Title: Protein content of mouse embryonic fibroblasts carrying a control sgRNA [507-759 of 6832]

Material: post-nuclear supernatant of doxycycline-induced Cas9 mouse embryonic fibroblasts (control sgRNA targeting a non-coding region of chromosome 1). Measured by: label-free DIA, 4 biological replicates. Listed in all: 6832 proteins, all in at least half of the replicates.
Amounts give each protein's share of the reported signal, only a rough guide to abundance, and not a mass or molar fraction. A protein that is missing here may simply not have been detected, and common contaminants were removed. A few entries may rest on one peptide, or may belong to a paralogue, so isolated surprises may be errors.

symbol,protein id,description,abundance (ppm)
Hsd17b12,O70503,Very-long-chain 3-oxoacyl-CoA reductase,320
Ctnnbl1,Q9CWL8,Beta-catenin-like protein 1,320
Rps27l,Q6ZWY3,Small ribosomal subunit protein eS27-like,320
Etf1,Q8BWY3,Eukaryotic peptide chain release factor subunit 1,320
Vim,P20152,Vimentin,320
Impa1,O55023,Inositol monophosphatase 1,320
Gstm2,P15626,Glutathione S-transferase Mu 2,320
Actr2,P61161,Actin-related protein 2,320
Map4,P27546,Microtubule-associated protein 4,310
Ppp2cb,P62715,Serine/threonine-protein phosphatase 2A catalytic subunit beta isoform,310
Eif3i,Q9QZD9,Eukaryotic translation initiation factor 3 subunit I,310
Hm13,Q9D8V0,Signal peptide peptidase,310
P4ha2,Q60716,Prolyl 4-hydroxylase subunit alpha-2,310
Sec22b,O08547,Vesicle-trafficking protein SEC22b,310
Supt16h,Q920B9,FACT complex subunit SPT16,310
G6pdx,Q00612,Glucose-6-phosphate 1-dehydrogenase X,310
Khdrbs1,Q60749,"KH domain-containing, RNA-binding, signal transduction-associated protein 1",310
Csde1,Q91W50,Cold shock domain-containing protein E1,310
Mcm4,P49717,DNA replication licensing factor MCM4,310
Lman1,Q9D0F3,Protein ERGIC-53,310
Rab2a,P53994,Ras-related protein Rab-2A,300
Ndufa4,Q62425,Cytochrome c oxidase subunit NDUFA4,300
Idh3a,Q9D6R2,"Isocitrate dehydrogenase [NAD] subunit alpha, mitochondrial",300
Uqcrc2,Q9DB77,"Cytochrome b-c1 complex subunit 2, mitochondrial",300
Pdlim1,O70400,PDZ and LIM domain protein 1,300
Akr1a1,Q9JII6,Aldo-keto reductase family 1 member A1,300
Vat1,Q62465,Synaptic vesicle membrane protein VAT-1 homolog,300
Tmem43,Q9DBS1,Transmembrane protein 43,300
Nufip2,Q5F2E7,FMR1-interacting protein NUFIP2,300
Rtcb,Q99LF4,RNA-splicing ligase RtcB homolog,300
Tmed10,Q9D1D4,Transmembrane emp24 domain-containing protein 10,300
Txnl1,Q8CDN6,Thioredoxin-like protein 1,290
Dhx15,O35286,ATP-dependent RNA helicase DHX15,290
Col5a2,Q3U962,Collagen alpha-2(V) chain,290
Ruvbl1,P60122,RuvB-like 1,290
Ubap2l,Q80X50,Ubiquitin-associated protein 2-like,290
Dpysl3,Q62188,Dihydropyrimidinase-related protein 3,290
Rad23b,P54728,UV excision repair protein RAD23 homolog B,290
Cavin1,O54724,Caveolae-associated protein 1,290
Psmd12,Q9D8W5,26S proteasome non-ATPase regulatory subunit 12,290
Abcf2,Q99LE6,ATP-binding cassette sub-family F member 2,290
Eif3l,Q8QZY1,Eukaryotic translation initiation factor 3 subunit L,290
Cttn,Q60598,Src substrate cortactin,290
Rplp1,P47955,Large ribosomal subunit protein P1,290
Ola1,Q9CZ30,Obg-like ATPase 1,290
Tardbp,Q921F2,TAR DNA-binding protein 43,290
Fabp5,Q05816,Fatty acid-binding protein 5,290
Uqcrfs1,Q9CR68,"Cytochrome b-c1 complex subunit Rieske, mitochondrial",280
Fdps,Q920E5,Farnesyl pyrophosphate synthase,280
Actr3,Q99JY9,Actin-related protein 3,280
Aimp1,P31230,Aminoacyl tRNA synthase complex-interacting multifunctional protein 1,280
Btf3,Q64152,Transcription factor BTF3,280
Eif5b,Q05D44,Eukaryotic translation initiation factor 5B,280
Vps35,Q9EQH3,Vacuolar protein sorting-associated protein 35,280
Dek,Q7TNV0,Protein DEK,280
Cpsf6,Q6NVF9,Cleavage and polyadenylation specificity factor subunit 6,280
Upf1,Q9EPU0,Regulator of nonsense transcripts 1,280
Plod3,Q9R0E1,Multifunctional procollagen lysine hydroxylase and glycosyltransferase LH3,280
Actn1,Q7TPR4,Alpha-actinin-1,280
Dnm1l,Q8K1M6,Dynamin-1-like protein,280
Bzw1,Q9CQC6,eIF5-mimic protein 2,280
Hadhb,Q99JY0,"Trifunctional enzyme subunit beta, mitochondrial",280
Rps29,P62274,Small ribosomal subunit protein uS14,280
Marcks,P26645,Myristoylated alanine-rich C-kinase substrate,280
Ptges3,Q9R0Q7,Prostaglandin E synthase 3,270
Yars1,Q91WQ3,"Tyrosine--tRNA ligase, cytoplasmic",270
Gart,Q64737,Trifunctional purine biosynthetic protein adenosine-3,270
Stmn1,P54227,Stathmin,270
Myof,Q69ZN7,Myoferlin,270
Hk1,P17710,Hexokinase-1,270
Cyc1,Q9D0M3,"Cytochrome c1, heme protein, mitochondrial",270
Hnrnpa0,Q9CX86,Heterogeneous nuclear ribonucleoprotein A0,270
Arcn1,Q5XJY5,Coatomer subunit delta,270
Arpc2,Q9CVB6,Actin-related protein 2/3 complex subunit 2,270
Pdap1,Q3UHX2,28 kDa heat- and acid-stable phosphoprotein,270
Lamp1,P11438,Lysosome-associated membrane glycoprotein 1,270
Twf1,Q91YR1,Twinfilin-1,270
Dnaja1,P63037,DnaJ homolog subfamily A member 1,270
Trap1,Q9CQN1,"Heat shock protein 75 kDa, mitochondrial",270
Elavl1,P70372,ELAV-like protein 1,270
U2af1,Q9D883,Splicing factor U2AF 35 kDa subunit,270
Rbbp4,Q60972,Histone-binding protein RBBP4,270
Atp5pd,Q9DCX2,"ATP synthase peripheral stalk subunit d, mitochondrial",270
Naa15,Q80UM3,"N-alpha-acetyltransferase 15, NatA auxiliary subunit",270
Capg,P24452,Macrophage-capping protein,260
Puf60,Q3UEB3,Poly(U)-binding-splicing factor PUF60,260
U2surp,Q6NV83,U2 snRNP-associated SURP motif-containing protein,260
Ube2k,P61087,Ubiquitin-conjugating enzyme E2 K,260
Sbds,P70122,Ribosome maturation protein SBDS,260
Hdac1,O09106,Histone deacetylase 1,260
Psmd3,P14685,26S proteasome non-ATPase regulatory subunit 3,260
Abcf1,Q6P542,ATP-binding cassette sub-family F member 1,260
Txnrd1,Q9JMH6,"Thioredoxin reductase 1, cytoplasmic",260
H3-5/H3-3a,P02301,Histone H3.3C,260
Eif3f,Q9DCH4,Eukaryotic translation initiation factor 3 subunit F,260
Prdx6,O08709,Peroxiredoxin-6,260
Colgalt1,Q8K297,Procollagen galactosyltransferase 1,260
Lxn,P70202,Latexin,260
Copb1,Q9JIF7,Coatomer subunit beta,260
Ifitm3,Q9CQW9,Interferon-induced transmembrane protein 3,260
Fn1,P11276,Fibronectin,260
Samhd1,Q60710,Deoxynucleoside triphosphate triphosphohydrolase SAMHD1,260
Acat1,Q8QZT1,"Acetyl-CoA acetyltransferase, mitochondrial",260
Cdc42,P60766,Cell division control protein 42 homolog,260
Mars1,Q68FL6,"Methionine--tRNA ligase, cytoplasmic",260
Ppp1ca,P62137,Serine/threonine-protein phosphatase PP1-alpha catalytic subunit,260
Anxa6,P14824,Annexin A6,250
Dlst,Q9D2G2,"Dihydrolipoyllysine-residue succinyltransferase component of 2-oxoglutarate dehydrogenase complex, mitochondrial",250
Znf207,Q9JMD0,BUB3-interacting and GLEBS motif-containing protein ZNF207,250
Copg1,Q9QZE5,Coatomer subunit gamma-1,250
Psmb2,Q9R1P3,Proteasome subunit beta type-2,250
Dad1,P61804,Dolichyl-diphosphooligosaccharide--protein glycosyltransferase subunit DAD1,250
Gls,D3Z7P3,"Glutaminase kidney isoform, mitochondrial",250
Anp32b,Q9EST5,Acidic leucine-rich nuclear phosphoprotein 32 family member B,250
Capza2,P47754,F-actin-capping protein subunit alpha-2,250
Gnb2,P62880,Guanine nucleotide-binding protein G(I)/G(S)/G(T) subunit beta-2,250
Sarnp,Q9D1J3,SAP domain-containing ribonucleoprotein,250
Ipo7,Q9EPL8,Importin-7,250
Ewsr1,Q61545,RNA-binding protein EWS,250
Luc7l2,Q7TNC4,Putative RNA-binding protein Luc7-like 2,250
Sec31a,Q3UPL0,Protein transport protein Sec31A,250
S100a10,P08207,Protein S100-A10,250
Preb,Q9WUQ2,Guanine nucleotide-exchange factor SEC12,250
Hint1,P70349,Adenosine 5'-monophosphoramidase HINT1,250
Srsf7,Q8BL97,Serine/arginine-rich splicing factor 7,250
Psmb8,P28063,Proteasome subunit beta type-8,250
Cops4,O88544,COP9 signalosome complex subunit 4,250
Park7,Q99LX0,Parkinson disease protein 7 homolog,250
Pls3,Q99K51,Plastin-3,240
Rab14,Q91V41,Ras-related protein Rab-14,240
Pwp1,Q99LL5,Periodic tryptophan protein 1 homolog,240
Pfkl,P12382,"ATP-dependent 6-phosphofructokinase, liver type",240
Pgam5,Q8BX10,"Serine/threonine-protein phosphatase PGAM5, mitochondrial",240
Snx3,O70492,Sorting nexin-3,240
Fxr1,Q61584,RNA-binding protein FXR1,240
Acadm,P45952,"Medium-chain specific acyl-CoA dehydrogenase, mitochondrial",240
Dnajc3,Q91YW3,DnaJ homolog subfamily C member 3,240
Tars3,Q8BLY2,"Threonine--tRNA ligase 2, cytoplasmic",240
Rsu1,Q01730,Ras suppressor protein 1,240
Psip1,Q99JF8,PC4 and SFRS1-interacting protein,240
Sf3b3,Q921M3,Splicing factor 3B subunit 3,240
Lpp,Q8BFW7,Lipoma-preferred partner homolog,240
Psmb3,Q9R1P1,Proteasome subunit beta type-3,240
Alyref,O08583,THO complex subunit 4,240
Tnpo1,Q8BFY9,Transportin-1,240
Api5,O35841,Apoptosis inhibitor 5,240
Prkaa1,Q5EG47,5'-AMP-activated protein kinase catalytic subunit alpha-1,240
Ppp2r2a,Q6P1F6,Serine/threonine-protein phosphatase 2A 55 kDa regulatory subunit B alpha isoform,240
Mta2,Q9R190,Metastasis-associated protein MTA2,240
Mydgf,Q9CPT4,Myeloid-derived growth factor,240
Rbm8a,Q9CWZ3,RNA-binding protein 8A,240
Psmd1,Q3TXS7,26S proteasome non-ATPase regulatory subunit 1,240
Sdha,Q8K2B3,"Succinate dehydrogenase [ubiquinone] flavoprotein subunit, mitochondrial",240
Eif3j1,Q3UGC7,Eukaryotic translation initiation factor 3 subunit J-A,240
C1qbp,O35658,"Complement component 1 Q subcomponent-binding protein, mitochondrial",240
Rrm1,P07742,Ribonucleoside-diphosphate reductase large subunit,240
Coro1c,Q9WUM4,Coronin-1C,230
Sub1,P11031,Activated RNA polymerase II transcriptional coactivator p15,230
Arpc3,Q9JM76,Actin-related protein 2/3 complex subunit 3,230
Cacybp,Q9CXW3,Calcyclin-binding protein,230
Tpp2,Q64514,Tripeptidyl-peptidase 2,230
Pdlim7,Q3TJD7,PDZ and LIM domain protein 7,230
Slc7a1,Q09143,High affinity cationic amino acid transporter 1,230
Arl6ip5,Q8R5J9,PRA1 family protein 3,230
Snrpd1,P62315,Small nuclear ribonucleoprotein Sm D1,230
Mtfr1l,Q9CWE0,Mitochondrial fission regulator 1-like,230
Sf3b2,Q3UJB0,Splicing factor 3B subunit 2,230
Pola1,P33609,DNA polymerase alpha catalytic subunit,230
Rab6a,P35279,Ras-related protein Rab-6A,230
Pttg1ip,Q8R143,Pituitary tumor-transforming gene 1 protein-interacting protein,230
Ddx39b,Q9Z1N5,Spliceosome RNA helicase Ddx39b,230
Psmb7,P70195,Proteasome subunit beta type-7,230
Fen1,P39749,Flap endonuclease 1,230
Fxr2,Q9WVR4,RNA-binding protein FXR2,230
Capza1,P47753,F-actin-capping protein subunit alpha-1,230
Larp4,Q8BWW4,La-related protein 4,230
Ctps1,P70698,CTP synthase 1,230
Col5a1,O88207,Collagen alpha-1(V) chain,230
Lman2,Q9DBH5,Vesicular integral-membrane protein VIP36,230
Hadha,Q8BMS1,"Trifunctional enzyme subunit alpha, mitochondrial",230
Eif1,P48024,Eukaryotic translation initiation factor 1,230
Hars1,Q61035,"Histidine--tRNA ligase, cytoplasmic",230
Eif3k,Q9DBZ5,Eukaryotic translation initiation factor 3 subunit K,230
Ehd2,Q8BH64,EH domain-containing protein 2,230
ENSEMBL:ENSBTAP00000007350,ENSEMBL:ENSBTAP00000007350,taurus) similar to Complement C4-A precursor,220
Umps,P13439,Uridine 5'-monophosphate synthase,220
Sumo2,P61957,Small ubiquitin-related modifier 2,220
Psmc6,P62334,26S proteasome regulatory subunit 10B,220
Mlec,Q6ZQI3,Malectin,220
Tmed9,Q99KF1,Transmembrane emp24 domain-containing protein 9,220
Usp14,Q9JMA1,Ubiquitin carboxyl-terminal hydrolase 14,220
Sec11a,Q9R0P6,Signal peptidase complex catalytic subunit SEC11A,220
Lbr,Q3U9G9,Delta(14)-sterol reductase LBR,220
Aifm1,Q9Z0X1,"Apoptosis-inducing factor 1, mitochondrial",220
Otub1,Q7TQI3,Ubiquitin thioesterase OTUB1,220
Pycr2,Q922Q4,Pyrroline-5-carboxylate reductase 2,220
Pnp,P23492,Purine nucleoside phosphorylase,220
Actr1a,P61164,Alpha-centractin,220
Acot7,Q91V12,Cytosolic acyl coenzyme A thioester hydrolase,220
Gstm1,P10649,Glutathione S-transferase Mu 1,220
Nmt1,O70310,Glycylpeptide N-tetradecanoyltransferase 1,220
Maoa,Q64133,Amine oxidase [flavin-containing] A,220
Vps29,Q9QZ88,Vacuolar protein sorting-associated protein 29,220
Pfas,Q5SUR0,Phosphoribosylformylglycinamidine synthase,220
Thop1,Q8C1A5,Thimet oligopeptidase,220
Ddx21,Q9JIK5,Nucleolar RNA helicase 2,220
Smc4,Q8CG47,Structural maintenance of chromosomes protein 4,220
Chd4,Q6PDQ2,Chromodomain-helicase-DNA-binding protein 4,220
Psme1,P97371,Proteasome activator complex subunit 1,220
Edf1,Q9JMG1,Endothelial differentiation-related factor 1,220
Sptbn1,Q62261,"Spectrin beta chain, non-erythrocytic 1",220
Erp29,P57759,Endoplasmic reticulum resident protein 29,210
Ppp1cc,P63087,Serine/threonine-protein phosphatase PP1-gamma catalytic subunit,210
Fh,P97807,"Fumarate hydratase, mitochondrial",210
Capn2,O08529,Calpain-2 catalytic subunit,210
Pcca,Q91ZA3,"Propionyl-CoA carboxylase alpha chain, mitochondrial",210
Luc7l3,Q5SUF2,Luc7-like protein 3,210
Nsfl1c,Q9CZ44,NSFL1 cofactor p47,210
Hk2,O08528,Hexokinase-2,210
Csrp2,P97314,Cysteine and glycine-rich protein 2,210
Hmga2,P52927,High mobility group protein HMGI-C,210
Qars1,Q8BML9,Glutamine--tRNA ligase,210
Ugp2,Q91ZJ5,UTP--glucose-1-phosphate uridylyltransferase,210
Sec61a1,P61620,Protein transport protein Sec61 subunit alpha isoform 1,210
Slc25a24,Q8BMD8,Mitochondrial adenyl nucleotide antiporter SLC25A24,210
Hspa1l,P16627,Heat shock 70 kDa protein 1-like,210
Ppp1cb,P62141,Serine/threonine-protein phosphatase PP1-beta catalytic subunit,210
Eif4g2,Q62448,Eukaryotic translation initiation factor 4 gamma 2,210
Slc25a12,Q8BH59,"Electrogenic aspartate/glutamate antiporter SLC25A12, mitochondrial",210
Psmd6,Q99JI4,26S proteasome non-ATPase regulatory subunit 6,210
Taldo1,Q93092,Transaldolase,210
Jpt2,Q6PGH2,Jupiter microtubule associated homolog 2,210
Anxa4,P97429,Annexin A4,210
Nras,P08556,GTPase NRas,210
Sec23b,Q9D662,Protein transport protein Sec23B,210
Acly,Q91V92,ATP-citrate synthase,210
Lrp1,Q91ZX7,Prolow-density lipoprotein receptor-related protein 1,210
Eif1ax,Q8BMJ3,"Eukaryotic translation initiation factor 1A, X-chromosomal",210
Pdcd6ip,Q9WU78,Programmed cell death 6-interacting protein,200
Ctnnd1,P30999,Catenin delta-1,200
Arpc1b,Q9WV32,Actin-related protein 2/3 complex subunit 1B,200
Eif5,P59325,Eukaryotic translation initiation factor 5,200
Ddx19a,Q61655,ATP-dependent RNA helicase DDX19A,200
Lyar,Q08288,Cell growth-regulating nucleolar protein,200
Kpna4,O35343,Importin subunit alpha-3,200
Tomm70,Q9CZW5,Mitochondrial import receptor subunit TOM70,200
Cnpy2,Q9QXT0,Protein canopy homolog 2,200
Naa50,Q6PGB6,N-alpha-acetyltransferase 50,200
Prps1,Q9D7G0,Ribose-phosphate pyrophosphokinase 1,200
Adh5,P28474,Alcohol dehydrogenase class-3,200
Igf2bp1,O88477,Insulin-like growth factor 2 mRNA-binding protein 1,200
Anxa8,O35640,Annexin A8,200
Mtch2,Q791V5,Mitochondrial carrier homolog 2,200